== Oryza sativa Os08g0139200 (NAD(P)H dehydrogenase (quinone)) ==

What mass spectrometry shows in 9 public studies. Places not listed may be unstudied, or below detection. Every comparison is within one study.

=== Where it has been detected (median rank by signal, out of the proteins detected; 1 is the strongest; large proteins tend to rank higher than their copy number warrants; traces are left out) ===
- leaf	rank 860 of 7500 (5 studies, 560 to 2200)
- seed	rank 850 of 6000 (1 study)
- shoot (Oryza sativa with Rhizoctonia solani)	rank 770 of 4300 (1 study)
- shoot	rank 850 of 4300 (1 study)
- seedling	rank 1100 of 4200 (1 study)
- cultured cells	rank 820 of 1900 (1 study)

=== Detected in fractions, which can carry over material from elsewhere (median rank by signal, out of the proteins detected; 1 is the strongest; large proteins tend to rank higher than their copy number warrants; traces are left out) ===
- etiolated seedling, plasma membrane	rank 170 of 1500 (1 study)
- leaf, plasma membrane	rank 230 of 2000 (1 study)
- leaf sheath, plasma membrane	rank 220 of 1900 (1 study)
- shoot, extracellular vesicles (Oryza sativa with Rhizoctonia solani)	rank 550 of 3300 (1 study)
- shoot, extracellular vesicles	rank 630 of 3900 (1 study)

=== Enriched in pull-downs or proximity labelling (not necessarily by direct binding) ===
- pull-downs from native extracts of 2-week-old rice seedlings; pull-down from GPX1-overexpressing line vs wild type: 4.1x (n=3)